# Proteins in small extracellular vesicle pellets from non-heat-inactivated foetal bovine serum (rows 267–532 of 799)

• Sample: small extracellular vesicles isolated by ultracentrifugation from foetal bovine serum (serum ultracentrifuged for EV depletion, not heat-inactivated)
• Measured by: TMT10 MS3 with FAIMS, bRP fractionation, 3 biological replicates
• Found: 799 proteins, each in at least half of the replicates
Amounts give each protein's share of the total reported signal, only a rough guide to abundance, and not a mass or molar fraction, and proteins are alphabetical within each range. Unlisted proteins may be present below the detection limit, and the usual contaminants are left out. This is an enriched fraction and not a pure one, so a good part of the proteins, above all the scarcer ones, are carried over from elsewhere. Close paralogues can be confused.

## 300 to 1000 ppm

| gene | name |
| --- | --- |
| ACTR2 | Actin-related protein 2 |
| ACTR3 | Actin-related protein 3 |
| ADGRE5 | Adhesion G protein-coupled receptor E5 |
| AP2B1 | AP-2 complex subunit beta |
| AP3M1 | AP-3 complex subunit mu-1 |
| APEH | Acylamino-acid-releasing enzyme |
| ARF3 | ADP-ribosylation factor 3 |
| ARHGDIA | Rho GDP-dissociation inhibitor 1 |
| C5 | Complement C5a anaphylatoxin |
| CATHL1 | Cathelicidin-1 |
| CCT6A | T-complex protein 1 subunit zeta |
| CD14 | Monocyte differentiation antigen CD14 |
| CDH1 | Cadherin-1 |
| CERT1 | Ceramide transfer protein |
| COPB1 | Coatomer subunit beta |
| CPN1 | Carboxypeptidase N catalytic chain |
| DCXR | L-xylulose reductase |
| DMP1 | Dentin matrix acidic phosphoprotein 1 |
| EIF3H | Eukaryotic translation initiation factor 3 subunit H |
| ENPP2 | Autotaxin |
| F12 | Coagulation factor XII |
| F9 | Coagulation factor IX |
| GALM | Galactose mutarotase |
| GAPDH | Glyceraldehyde-3-phosphate dehydrogenase |
| GART | Trifunctional purine biosynthetic protein adenosine-3 |
| GDI1 | Rab GDP dissociation inhibitor alpha |
| GPI | Glucose-6-phosphate isomerase |
| GPX3 | Glutathione peroxidase 3 |
| GSTP1 | Glutathione S-transferase P |
| HSP90AB1 | Heat shock protein HSP 90-beta |
| HSPA13 | Heat shock 70 kDa protein 13 |
| ITGA2 | Integrin alpha-2 |
| MMP2 | 72 kDa type IV collagenase |
| NAP1L4 | Nucleosome assembly protein 1-like 4 |
| NME2 | Nucleoside diphosphate kinase B |
| NRXN1 | Neurexin-1 |
| OMD | Osteomodulin |
| PARK7 | Parkinson disease protein 7 homolog |
| PDLIM1 | PDZ and LIM domain protein 1 |
| PEBP1 | Phosphatidylethanolamine-binding protein 1 |
| PGAM1 | Phosphoglycerate mutase 1 |
| PSMB8 | Proteasome subunit beta type-8 |
| PSMD11 | 26S proteasome non-ATPase regulatory subunit 11 |
| PSMD5 | 26S proteasome non-ATPase regulatory subunit 5 |
| PSMD7 | 26S proteasome non-ATPase regulatory subunit 7 |
| PTGR1 | Prostaglandin reductase 1 |
| PTMA | Prothymosin alpha |
| Q29437 | Primary amine oxidase, liver isozyme |
| RAB11B | Ras-related protein Rab-11B |
| RAB1B | Ras-related protein Rab-1B |
| RARS1 | Arginine--tRNA ligase, cytoplasmic |
| RCN3 | Reticulocalbin-3 |
| RHOA | Transforming protein RhoA |
| RPL10 | Large ribosomal subunit protein uL16 |
| RPS9 | Small ribosomal subunit protein uS4 |
| SELENBP1 | Methanethiol oxidase |
| SERINC1 | Serine incorporator 1 |
| SERPINH1 | Serpin H1 |
| SLC44A2 | Choline transporter-like protein 2 |
| TARS1 | Threonine--tRNA ligase 1, cytoplasmic |
| TKFC | Triokinase/FMN cyclase |
| WARS1 | Tryptophan--tRNA ligase, cytoplasmic |
| YWHAH | 14-3-3 protein eta |
| YWHAZ | 14-3-3 protein zeta/delta |

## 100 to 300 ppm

| gene | description |
| --- | --- |
| ABHD14B | Putative protein-lysine deacylase ABHD14B |
| ACE2 | Angiotensin-converting enzyme 2 |
| ACHE | Acetylcholinesterase |
| ADAM10 | Disintegrin and metalloproteinase domain-containing protein 10 |
| ADH5 | Alcohol dehydrogenase class-3 |
| ADI1 | Acireductone dioxygenase |
| AHSP | Alpha-hemoglobin-stabilizing protein |
| AKR1B1 | Aldo-keto reductase family 1 member B1 |
| ALAD | Delta-aminolevulinic acid dehydratase |
| ALDH16A1 | Aldehyde dehydrogenase family 16 member A1 |
| ALDH1A1 | Aldehyde dehydrogenase 1A1 |
| ALDH8A1 | 2-aminomuconic semialdehyde dehydrogenase |
| AMDHD1 | Probable imidazolonepropionase |
| ANXA2 | Annexin A2 |
| ANXA7 | Annexin A7 |
| AOX1 | Aldehyde oxidase 1 |
| AP1M2 | AP-1 complex subunit mu-2 |
| AP2M1 | AP-2 complex subunit mu |
| APCS | Serum amyloid P-component |
| APOC3 | Apolipoprotein C-III |
| APRT | Adenine phosphoribosyltransferase |
| ARG1 | Arginase-1 |
| ARPC1B | Actin-related protein 2/3 complex subunit 1B |
| ARPC3 | Actin-related protein 2/3 complex subunit 3 |
| ARPC4 | Actin-related protein 2/3 complex subunit 4 |
| ARPC5 | Actin-related protein 2/3 complex subunit 5 |
| ATIC | Bifunctional purine biosynthesis protein ATIC |
| ATP2C1 | Calcium-transporting ATPase type 2C member 1 |
| ATP6V1A | V-type proton ATPase catalytic subunit A |
| B2M | Beta-2-microglobulin |
| B4GAT1 | Beta-1,4-glucuronyltransferase 1 |
| BLVRB | Flavin reductase (NADPH) |
| BPGM | Bisphosphoglycerate mutase |
| C2 | Complement C2 |
| CALM | Calmodulin |
| CAPZA1 | F-actin-capping protein subunit alpha-1 |
| CAPZB | F-actin-capping protein subunit beta |
| CATHL4 | Cathelicidin-4 |
| CD44 | CD44 antigen |
| CDH13 | Cadherin-13 |
| CGN1 | Conglutinin |
| CHGB | Secretogranin-1 |
| CL43 | Collectin-43 |
| CLTB | Clathrin light chain B |
| CNDP2 | Cytosolic non-specific dipeptidase |
| CNN2 | Calponin-2 |
| COL1A1 | Collagen alpha-1(I) chain |
| COPG1 | Coatomer subunit gamma-1 |
| CORO1A | Coronin-1A |
| CRYZ | Zeta-crystallin |
| CTSL | Procathepsin L |
| CTSZ | Cathepsin Z |
| CYB5R3 | NADH-cytochrome b5 reductase 3 |
| DBI | Acyl-CoA-binding protein |
| DCN | Decorin |
| DDT | D-dopachrome decarboxylase |
| DERA | Deoxyribose-phosphate aldolase |
| DNPEP | Aspartyl aminopeptidase |
| DPT | Dermatopontin |
| DYNLL1 | Dynein light chain 1, cytoplasmic |
| EEF1D | Elongation factor 1-delta |
| EHD1 | EH domain-containing protein 1 |
| EIF3B | Eukaryotic translation initiation factor 3 subunit B |
| EIF3I | Eukaryotic translation initiation factor 3 subunit I |
| ERP44 | Endoplasmic reticulum resident protein 44 |
| EXT1 | Exostosin-1 |
| EZR | Ezrin |
| F7 | Coagulation factor VII |
| FABP5 | Fatty acid-binding protein 5 |
| FAH | Fumarylacetoacetase |
| FAM3C | Protein FAM3C |
| FBLN5 | Fibulin-5 |
| FBN1 | Fibrillin-1 |
| FBP1 | Fructose-1,6-bisphosphatase 1 |
| FGL1 | Fibrinogen-like protein 1 |
| FLOT1 | Flotillin-1 |
| FLOT2 | Flotillin-2 |
| FMOD | Fibromodulin |
| GAMT | Guanidinoacetate N-methyltransferase |
| GBA1 | Lysosomal acid glucosylceramidase |
| GCLM | Glutamate--cysteine ligase regulatory subunit |
| GH1 | Somatotropin |
| GLRX3 | Glutaredoxin-3 |
| GOLM2 | Protein GOLM2 |
| GPD1 | Glycerol-3-phosphate dehydrogenase [NAD(+)], cytoplasmic |
| GPM6A | Neuronal membrane glycoprotein M6-a |
| GPX1 | Glutathione peroxidase 1 |
| GSS | Glutathione synthetase |
| GSTA2 | Glutathione S-transferase A2 |
| GSTM1 | Glutathione S-transferase Mu 1 |
| GUCY1B1 | Guanylate cyclase soluble subunit beta-1 |
| H2AC20 | Histone H2A type 2-C |
| HAGH | Hydroxyacylglutathione hydrolase, mitochondrial |
| HARS1 | Histidine--tRNA ligase, cytoplasmic |
| HEBP1 | Heme-binding protein 1 |
| ICAM3 | Intercellular adhesion molecule 3 |
| IMPDH2 | Inosine-5'-monophosphate dehydrogenase 2 |
| ITGB2 | Integrin beta-2 |
| JUP | Junction plakoglobin |
| LGALS1 | Galectin-1 |
| LGMN | Legumain |
| LTA4H | Leukotriene A-4 hydrolase |
| LTF | Lactotransferrin |
| MAP4 | Microtubule-associated protein 4 |
| MAPRE2 | Microtubule-associated protein RP/EB family member 2 |
| MDH1 | Malate dehydrogenase, cytoplasmic |
| MFAP4 | Microfibril-associated glycoprotein 4 |
| MGP | Matrix Gla protein |
| MMP9 | Matrix metalloproteinase-9 |
| MSRA | Mitochondrial peptide methionine sulfoxide reductase |
| MYH10 | Myosin-10 |
| MYLK | Myosin light chain kinase, smooth muscle |
| MYO1C | Unconventional myosin-Ic |
| NARS | Asparagine--tRNA ligase, cytoplasmic |
| NCAM1 | Neural cell adhesion molecule 1 |
| NELL2 | Protein kinase C-binding protein NELL2 |
| NHERF1 | Na(+)/H(+) exchange regulatory cofactor NHE-RF1 |
| NMRAL1 | NmrA-like family domain-containing protein 1 |
| NPM1 | Nucleophosmin |
| P13753 | BOLA class I histocompatibility antigen, alpha chain BL3-7 |
| P4HA1 | Prolyl 4-hydroxylase subunit alpha-1 |
| P52898 | Dihydrodiol dehydrogenase 3 |
| PAH | Phenylalanine-4-hydroxylase |
| PCBP1 | Poly(rC)-binding protein 1 |
| PCDH18 | Protocadherin-18 |
| PCNA | Proliferating cell nuclear antigen |
| PDIA3 | Protein disulfide-isomerase A3 |
| PHPT1 | 14 kDa phosphohistidine phosphatase |
| PIGR | Polymeric immunoglobulin receptor |
| PLA1A | Phospholipase A1 member A |
| PLA2G7 | Platelet-activating factor acetylhydrolase |
| PLBD2 | Putative phospholipase B-like 2 |
| PLS3 | Plastin-3 |
| PNP | Purine nucleoside phosphorylase |
| PPID | Peptidyl-prolyl cis-trans isomerase D |
| PPP1R7 | Protein phosphatase 1 regulatory subunit 7 |
| PPP2CA | Serine/threonine-protein phosphatase 2A catalytic subunit alpha isoform |
| PPP3CA | Protein phosphatase 3 catalytic subunit alpha |
| PRDX5 | Peroxiredoxin-5, mitochondrial |
| PRDX6 | Peroxiredoxin-6 |
| PRKAR2A | cAMP-dependent protein kinase type II-alpha regulatory subunit |
| PRKG1 | cGMP-dependent protein kinase 1 |
| PSAP | Prosaposin |
| PSMC4 | 26S proteasome regulatory subunit 6B |
| PSMC5 | 26S proteasome regulatory subunit 8 |
| PSMC6 | 26S proteasome regulatory subunit 10B |
| PSMD13 | 26S proteasome non-ATPase regulatory subunit 13 |
| PSMD3 | 26S proteasome non-ATPase regulatory subunit 3 |
| PSME1 | Proteasome activator complex subunit 1 |
| PTPRF | Receptor-type tyrosine-protein phosphatase F |
| PYCR3 | Pyrroline-5-carboxylate reductase 3 |
| QARS1 | Glutamine--tRNA ligase |
| QPCT | Glutaminyl-peptide cyclotransferase |
| RAB4A | Ras-related protein Rab-4A |
| RAC1 | Ras-related C3 botulinum toxin substrate 1 |
| RASA3 | Ras GTPase-activating protein 3 |
| RASGRP2 | RAS guanyl-releasing protein 2 |
| RBP1 | Retinol-binding protein 1 |
| RDX | Radixin |
| RIDA | 2-iminobutanoate/2-iminopropanoate deaminase |
| ROCK2 | Rho-associated protein kinase 2 |
| RPL24 | Large ribosomal subunit protein eL24 |
| RPL6 | Large ribosomal subunit protein eL6 |
| RPL7 | Large ribosomal subunit protein uL30 |
| RPL8 | Large ribosomal subunit protein uL2 |
| RPS3 | Small ribosomal subunit protein uS3 |
| RPS3A | Small ribosomal subunit protein eS1 |
| RSU1 | Ras suppressor protein 1 |
| SARS1 | Serine--tRNA ligase, cytoplasmic |
| SEPTIN2 | Septin-2 |
| SEPTIN5 | Septin-5 |
| SEPTIN7 | Septin-7 |
| SERPINA3-1 | Serpin A3-1 |
| SERPINA3-4 | Serpin A3-4 |
| SH3GLB1 | Endophilin-B1 |
| SHMT1 | Serine hydroxymethyltransferase, cytosolic |
| SND1 | Staphylococcal nuclease domain-containing protein 1 |
| SNX5 | Sorting nexin-5 |
| SPON1 | Spondin-1 |
| SRSF1 | Serine/arginine-rich splicing factor 1 |
| STIP1 | Stress-induced-phosphoprotein 1 |
| SYNJ1 | Synaptojanin-1 |
| TAGLN | Transgelin |
| TALDO1 | Transaldolase |
| TBCD | Tubulin-specific chaperone D |
| TCP1 | T-complex protein 1 subunit alpha |
| TGFB1 | Transforming growth factor beta-1 proprotein |
| TGM2 | Protein-glutamine gamma-glutamyltransferase 2 |
| THBS2 | Thrombospondin-2 |
| TIE1 | Tyrosine-protein kinase receptor Tie-1 |
| TIMP2 | Metalloproteinase inhibitor 2 |
| TPMT | Thiopurine S-methyltransferase |
| TPT1 | Translationally-controlled tumor protein |
| TRAP1 | Heat shock protein 75 kDa, mitochondrial |
| UBE2L3 | Ubiquitin-conjugating enzyme E2 L3 |
| UMPS | Uridine 5'-monophosphate synthase |
| VASP | Vasodilator-stimulated phosphoprotein |
| VCAN | Versican core protein |
| VIM | Vimentin |
| VPS29 | Vacuolar protein sorting-associated protein 29 |
| WDR91 | WD repeat-containing protein 91 |
| YWHAQ | 14-3-3 protein theta |